F-actin-capping protein subunit beta isoforms 1 and 2 (CAPZB), Gallus gallus

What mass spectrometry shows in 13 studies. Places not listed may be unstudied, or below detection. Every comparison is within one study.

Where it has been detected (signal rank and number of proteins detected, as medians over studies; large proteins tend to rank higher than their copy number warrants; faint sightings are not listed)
brain: rank 220 of 6300 (1 study)
bursa of Fabricius (Gallus gallus with Reticuloendotheliosis virus): rank 230 of 5600 (1 study)
midbrain: rank 260 of 5800 (1 study)
DT40 cells: rank 320 of 5100 (2 studies, 220 to 420)
DF-1 cells: rank 270 of 2800 (1 study)
chondrogenic micromass culture: rank 430 of 5900 (1 study)
breast muscle: rank 170 of 840 (2 studies, 130 to 210)
DF-1 cells (Gallus gallus with Infectious bursal disease virus): rank 360 of 2900 (1 study)
embryonic fibroblasts: rank 590 of 2300 (1 study)
liver: rank 760 of 3300 (2 studies, 610 to 920)
upper beak epithelium: rank 810 of 1500 (1 study)
egg tooth: rank 920 of 1400 (1 study)

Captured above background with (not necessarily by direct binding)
anti-GFP pull-down of PCM1-GFP vs IgG control pull-down — pull-downs of centriolar satellites from sucrose gradient fractions of chicken DT40 cells expressing PCM1-GFP — quantified only in anti-GFP PCM1 (n=5)
anti-GFP pull-down of PCM1-GFP vs IgG control pull-down, in CEP152 knockout cells — pull-downs of centriolar satellites from sucrose gradient fractions of chicken CEP152 knockout DT40 cells expressing PCM1-GFP — quantified only in anti-GFP PCM1 (n=3)